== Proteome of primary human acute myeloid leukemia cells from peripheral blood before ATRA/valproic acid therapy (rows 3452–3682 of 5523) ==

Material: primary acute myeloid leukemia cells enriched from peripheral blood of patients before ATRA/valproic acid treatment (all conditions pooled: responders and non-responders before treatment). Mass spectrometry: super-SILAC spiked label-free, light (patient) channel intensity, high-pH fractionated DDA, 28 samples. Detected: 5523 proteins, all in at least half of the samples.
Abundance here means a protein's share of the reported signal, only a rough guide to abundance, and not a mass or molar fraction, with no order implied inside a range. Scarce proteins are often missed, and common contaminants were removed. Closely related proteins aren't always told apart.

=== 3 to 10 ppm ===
* ABCD1
* ABCF3
* ABR
* ABT1
* ACAP1
* ACY1
* AK1
* AKAP17A
* ALCAM
* ALKBH5
* ANAPC5
* APOBEC3G
* APOL2
* ARFIP1
* ARG1
* ASAP1
* ATAD2B
* ATG2A
* ATP6AP2
* ATP8A1
* BAG1
* BICD2
* BPNT2
* BPTF
* CACTIN
* CCDC86
* CD2AP
* CD33
* CDC23
* CDK2
* CERS6
* CFP
* CHMP1A
* CHMP6
* CIAPIN1
* CLEC12A
* CLU
* CMSS1
* CNOT3
* CNTN1
* COG3
* COIL
* COMMD10
* COMMD7
* CPSF4
* CRELD2
* CRYZL1
* CSTB
* CTDSPL2
* CUTC
* DACH1
* DCAF13
* DCAF8
* DCAKD
* DGUOK
* DIP2B
* DLGAP4
* DNAAF10
* DNAH17
* DNASE2
* DOCK7
* DOK1
* DUSP3
* EFR3A
* EHHADH
* EIF2B2
* EIF4E2
* EMC3
* EP400
* EPN1
* ERBIN
* ERCC2
* ERI1
* EZH2
* FADD
* FCER1G
* FGFR1OP2
* FGL2
* FN3KRP
* FRYL
* FUCA2
* GBP2
* GCLM
* GDAP2
* GFM2
* GHDC
* GIT1
* GLMP
* GMDS
* GOLIM4
* GPR89A/GPR89B
* GPSM1
* GTF2E2
* HAX1
* HBS1L
* HLA-DMB
* HMGN3
* HMOX1
* HTT
* IL17RA
* IL1RAP
* INTS6
* IRAK3
* JUND
* KBTBD11
* LAMB1
* LILRB2
* LMBRD1
* LPCAT4
* LRRC8C
* LRWD1
* LSG1
* LYST
* LZIC
* MAIP1
* MAN1A2
* MBLAC2
* MED1
* MED10
* MED4
* MFSD1
* MIDEAS
* MIOS
* MNAT1
* MOV10
* MRPL53
* MRPL55
* MRPS12
* MRPS14
* MZB1
* NAA50
* NADK
* NAGLU
* NCAPG
* NCOR2
* NDUFAF3
* NEDD4
* NEMF
* NENF
* NHLRC2
* NMD3
* NRF1
* NSL1
* NUBP1
* NUFIP2
* PACS1
* PARP9
* PAXX
* PC
* PDK1
* PIK3CB
* PILRA
* PLCG1
* PLGRKT
* POLR2K
* POLR3A
* POLR3H
* PPIL2
* PPIL3
* PPM1A
* PPP3R1
* PPP4R3B
* PRKAG1
* PSD4
* PSTPIP2
* RAB37
* RALGAPA1
* RBBP6
* RBM6
* RBM7
* RETREG2
* RFT1
* RHBDF2
* RIDA
* RINT1
* RNASE4
* RRP7A
* RSBN1
* RUNX2
* RXRA
* SBNO1
* SCML2
* SERINC1
* SETDB1
* SH3GL1
* SIAE
* SMC5
* SMG1
* SNRNP27
* SPIN1
* SPOUT1
* SRCAP
* SRPK2
* SS18
* SSU72
* STK24
* STRN3
* STX6
* SUGP1
* SULT1A4/SULT1A3
* SYNGR1
* TACC1
* TAF1
* TAF5
* TAMM41
* TBC1D13
* TBCD
* TIMM10B
* TIMM29
* TIMMDC1
* TIMP1
* TMEM167A
* TMEM63A
* TMEM87A
* TMX2
* TNS3
* TOMM34
* TPSAB1/TPSB2
* TRMT1
* UBE2V2
* UBL4A
* UBLCP1
* VEZF1
* VKORC1L1
* VPS51
* VTI1A
* VWA8
* ZBTB21
* ZC3H13
* ZMYM4
* ZZEF1